## Macaca mulatta PSMA5 – Proteasome subunit alpha type

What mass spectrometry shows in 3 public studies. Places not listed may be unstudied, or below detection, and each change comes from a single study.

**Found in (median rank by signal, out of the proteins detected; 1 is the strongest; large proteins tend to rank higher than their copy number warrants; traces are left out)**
thymus — rank 540 of 6800 (1 study)
duodenum — rank 540 of 5900 (1 study)
spleen — rank 570 of 6400 (1 study)
pituitary gland — rank 760 of 7200 (1 study)
ileocecum — rank 670 of 5300 (1 study)
adrenal gland — rank 780 of 7100 (1 study)
uterus — rank 690 of 4800 (1 study)
hippocampus — rank 810 of 5800 (1 study)
cecum — rank 870 of 6500 (1 study)
stomach — rank 870 of 6600 (1 study)
liver — rank 760 of 4900 (1 study)
seminal plasma — rank 440 of 1600 (1 study)
lung — rank 880 of 6200 (1 study)
frontal pole — rank 890 of 6000 (1 study)
fallopian tube — rank 920 of 6400 (1 study)
superior temporal gyrus — rank 1000 of 6000 (1 study)
supramarginal gyrus — rank 1000 of 6200 (1 study)
pancreas — rank 980 of 5300 (1 study)
entorhinal cortex — rank 500 of 1300 (1 study)
primary visual cortex — rank 500 of 1200 (1 study)
ovary — rank 950 of 4400 (1 study)
skeletal muscle — rank 680 of 2000 (1 study)
kidney — rank 1200 of 5900 (1 study)
hypothalamus — rank 1200 of 6100 (1 study)
heart — rank 990 of 3300 (1 study)
carotid artery — rank 1200 of 4500 (1 study)
femoral vein — rank 1000 of 3300 (1 study)
dorsolateral prefrontal cortex — rank 670 of 1100 (1 study)
thyroid gland — rank 1500 of 5000 (1 study)
aortic arch — rank 1500 of 4800 (1 study)